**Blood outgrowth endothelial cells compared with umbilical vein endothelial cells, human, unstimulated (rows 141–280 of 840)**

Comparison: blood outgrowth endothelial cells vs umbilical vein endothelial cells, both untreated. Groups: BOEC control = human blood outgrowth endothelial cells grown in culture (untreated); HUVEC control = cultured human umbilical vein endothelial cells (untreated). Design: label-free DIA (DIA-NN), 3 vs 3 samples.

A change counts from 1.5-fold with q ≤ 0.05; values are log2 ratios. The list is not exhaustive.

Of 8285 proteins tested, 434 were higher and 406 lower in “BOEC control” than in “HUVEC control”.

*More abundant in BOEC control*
Gene	Description	Log2 fold change	Replicates agreeing
FHL1	Four and a half LIM domains protein 1	+1.8	3/3
FGD4	FYVE, RhoGEF and PH domain-containing protein 4	+1.8	3/3
LGALS3	Galectin-3	+1.8	3/3
BACE2	Beta-secretase 2	+1.8	3/3
TMEM147	BOS complex subunit TMEM147	+1.8	3/3
COL4A2	Collagen alpha-2(IV) chain	+1.8	3/3
CCN2	CCN family member 2	+1.8	3/3
AKR1C3	Aldo-keto reductase family 1 member C3	+1.8	3/3
APOL1	Apolipoprotein L1	+1.7	3/3
IQGAP2	Ras GTPase-activating-like protein IQGAP2	+1.7	3/3
CCND1	G1/S-specific cyclin-D1	+1.7	3/3
HSPB8	Heat shock protein beta-8	+1.7	3/3
SLC2A1	Solute carrier family 2, facilitated glucose transporter member 1	+1.7	3/3
DPF3	Zinc finger protein DPF3	+1.7	3/3
ZFAND2B	AN1-type zinc finger protein 2B	+1.7	3/3
OLFML3	Olfactomedin-like protein 3	+1.7	3/3
SLC25A4	ADP/ATP translocase 1	+1.7	3/3
KDELR2	ER lumen protein-retaining receptor 2	+1.7	3/3
PBX3	Pre-B-cell leukemia transcription factor 3	+1.7	3/3
ACTG2/ACTA1	Actin, gamma-enteric smooth muscle	+1.7	3/3
SMC1B	Structural maintenance of chromosomes protein 1B	+1.6	2/2
TRAF3IP2	E3 ubiquitin ligase TRAF3IP2	+1.6	2/2
PRUNE2	Protein prune homolog 2	+1.6	3/3
ADAMTSL1	ADAMTS-like protein 1	+1.6	3/3
ITGB3	Integrin beta-3	+1.6	3/3
P4HA1	Prolyl 4-hydroxylase subunit alpha-1	+1.6	3/3
NENF	Neudesin	+1.6	3/3
CXADR	Coxsackievirus and adenovirus receptor	+1.6	3/3
MICA	MHC class I polypeptide-related sequence A	+1.6	3/3
SLC16A3	Monocarboxylate transporter 4	+1.6	3/3
SAMD4A	Protein Smaug homolog 1	+1.6	3/3
KDELR1	ER lumen protein-retaining receptor 1	+1.6	3/3
ATP13A2	Polyamine-transporting ATPase 13A2	+1.6	3/3
MERTK	Tyrosine-protein kinase Mer	+1.5	3/3
P4HA2	Prolyl 4-hydroxylase subunit alpha-2	+1.5	3/3
JAG2	Protein jagged-2	+1.5	3/3
ACSF2	Medium-chain acyl-CoA ligase ACSF2, mitochondrial	+1.5	3/3
ASAH1	Acid ceramidase	+1.5	3/3
AKAP12	A-kinase anchor protein 12	+1.5	3/3
F13A1	Coagulation factor XIII A chain	+1.5	3/3
PBXIP1	Pre-B-cell leukemia transcription factor-interacting protein 1	+1.5	3/3
PPIC	Peptidyl-prolyl cis-trans isomerase C	+1.5	3/3
TRPM4	Transient receptor potential cation channel subfamily M member 4	+1.5	3/3
CCNDBP1	Cyclin-D1-binding protein 1	+1.5	3/3
CES2	Cocaine esterase	+1.5	3/3
MARCHF3	E3 ubiquitin-protein ligase MARCHF3	+1.5	3/3
TUBB1	Tubulin beta-1 chain	+1.5	3/3
ASPH	Aspartyl/asparaginyl beta-hydroxylase	+1.5	3/3
PLXNA2	Plexin-A2	+1.4	3/3
CDK4	Cyclin-dependent kinase 4	+1.4	3/3
PLOD1	Procollagen-lysine,2-oxoglutarate 5-dioxygenase 1	+1.4	3/3
TM6SF1	Transmembrane 6 superfamily member 1	+1.4	3/3
CTSB	Cathepsin B	+1.4	3/3
FRMD6	FERM domain-containing protein 6	+1.4	3/3
RTN4	Reticulon-4	+1.4	3/3
KLHDC8B	Kelch domain-containing protein 8B	+1.4	3/3
SLC25A20	Mitochondrial carnitine/acylcarnitine carrier protein	+1.4	3/3
PRKCA	Protein kinase C alpha type	+1.4	3/3
PAAT	ATPase PAAT	+1.4	3/3
MGLL	Monoglyceride lipase	+1.4	3/3
CYTH1	Cytohesin-1	+1.4	3/3
EPHX4	Epoxide hydrolase 4	+1.4	3/3
ARSA	Arylsulfatase A	+1.4	3/3
KANK1	KN motif and ankyrin repeat domain-containing protein 1	+1.4	3/3

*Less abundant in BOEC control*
Gene	Name	Log2 fold change	Replicates agreeing
HDAC4	Histone deacetylase 4	-1.4	3/3
HMGB2	High mobility group protein B2	-1.4	3/3
NR2F2	COUP transcription factor 2	-1.4	3/3
FADS2	Acyl-CoA 6-desaturase	-1.4	3/3
DNMT3A	DNA (cytosine-5)-methyltransferase 3A	-1.4	3/3
RCC2	Protein RCC2	-1.4	3/3
VEZF1	Vascular endothelial zinc finger 1	-1.4	2/2
MTA3	Metastasis-associated protein MTA3	-1.4	3/3
EGFL7	Epidermal growth factor-like protein 7	-1.4	3/3
THAP12	52 kDa repressor of the inhibitor of the protein kinase	-1.4	3/3
ABITRAM	Protein Abitram	-1.4	3/3
DCP2	m7GpppN-mRNA hydrolase	-1.4	2/2
VRK1	Serine/threonine-protein kinase VRK1	-1.4	3/3
H2AC4/H2AC20/H2AC18/…	Histone H2A type 1-B/E	-1.4	3/3
TMPO	Lamina-associated polypeptide 2, isoform alpha	-1.4	3/3
FLI1	Friend leukemia integration 1 transcription factor	-1.4	3/3
H1-2	Histone H1.2	-1.3	3/3
ZNF768	Zinc finger protein 768	-1.3	3/3
RFC1	Replication factor C subunit 1	-1.3	3/3
H1-10	Histone H1.10	-1.3	3/3
IRF2BPL	Probable E3 ubiquitin-protein ligase IRF2BPL	-1.3	3/3
CAND2	Cullin-associated NEDD8-dissociated protein 2	-1.3	3/3
PRTFDC1	Phosphoribosyltransferase domain-containing protein 1	-1.3	3/3
CTNNAL1	Alpha-catulin	-1.3	3/3
LHPP	Phospholysine phosphohistidine inorganic pyrophosphate phosphatase	-1.3	3/3
RFC5	Replication factor C subunit 5	-1.3	3/3
SDCBP2	Syntenin-2	-1.3	3/3
RPS6KA5	Ribosomal protein S6 kinase alpha-5	-1.3	3/3
KANSL3	KAT8 regulatory NSL complex subunit 3	-1.3	3/3
TAL1	T-cell acute lymphocytic leukemia protein 1	-1.3	3/3
STAG2	Cohesin subunit SA-2	-1.3	3/3
SAP30	Histone deacetylase complex subunit SAP30	-1.2	3/3
ORC5	Origin recognition complex subunit 5	-1.2	3/3
PCIF1	mRNA (2'-O-methyladenosine-N(6)-)-methyltransferase	-1.2	3/3
SYNE2	Nesprin-2	-1.2	3/3
HMCN1	Hemicentin-1	-1.2	3/3
SMARCA2	SWI/SNF-related matrix-associated actin-dependent regulator of chromatin subfamily A member 2	-1.2	3/3
CTDSPL2	CTD small phosphatase-like protein 2	-1.2	3/3
SMCHD1	Structural maintenance of chromosomes flexible hinge domain-containing protein 1	-1.2	3/3
TMA16	Translation machinery-associated protein 16	-1.2	3/3
TMCC3	Transmembrane and coiled-coil domain protein 3	-1.2	3/3
UIMC1	BRCA1-A complex subunit RAP80	-1.2	3/3
BRD3	Bromodomain-containing protein 3	-1.2	3/3
NFYC	Nuclear transcription factor Y subunit gamma	-1.2	3/3
STAG1	Cohesin subunit SA-1	-1.2	3/3
ZNF22	Zinc finger protein 22	-1.2	3/3
NFIC	Nuclear factor 1 C-type	-1.2	3/3
RFC3	Replication factor C subunit 3	-1.2	3/3
HPF1	Histone PARylation factor 1	-1.2	3/3
RIF1	Telomere-associated protein RIF1	-1.2	3/3
SDHB	Succinate dehydrogenase [ubiquinone] iron-sulfur subunit, mitochondrial	-1.2	3/3
ORC3	Origin recognition complex subunit 3	-1.2	3/3
RBPJ	Recombining binding protein suppressor of hairless	-1.2	3/3
PHGDH	D-3-phosphoglycerate dehydrogenase	-1.1	3/3
H1-5	Histone H1.5	-1.1	3/3
FSAF1	40S small subunit processome assembly factor 1	-1.1	3/3
NR2C2	Nuclear receptor subfamily 2 group C member 2	-1.1	3/3
WIZ	Protein Wiz	-1.1	3/3
NOL11	Nucleolar protein 11	-1.1	3/3
HSPA2	Heat shock-related 70 kDa protein 2	-1.1	3/3
SEH1L	Nucleoporin SEH1	-1.1	3/3
HMGB3	High mobility group protein B3	-1.1	3/3
EMSY	BRCA2-interacting transcriptional repressor EMSY	-1.1	3/3
TBL1X/TBL1Y/TBL1XR1	F-box-like/WD repeat-containing protein TBL1X	-1.1	3/3

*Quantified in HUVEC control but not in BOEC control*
Symbol	Protein name	Replicates detected
PLEKHG3	Pleckstrin homology domain-containing family G member 3	3/3
TIPIN	TIMELESS-interacting protein	3/3
PRR3	Proline-rich protein 3	3/3
TFAP4	Transcription factor AP-4	3/3
CTDSP2	Carboxy-terminal domain RNA polymerase II polypeptide A small phosphatase 2	3/3
CENPU	Centromere protein U	3/3
KIAA1549	UPF0606 protein KIAA1549	3/3
FICD	Protein adenylyltransferase FICD	3/3
PELI2	E3 ubiquitin-protein ligase pellino homolog 2	3/3
ZNF697	Zinc finger protein 697	3/3
STK33	Serine/threonine-protein kinase 33	3/3
STK17B	Serine/threonine-protein kinase 17B	3/3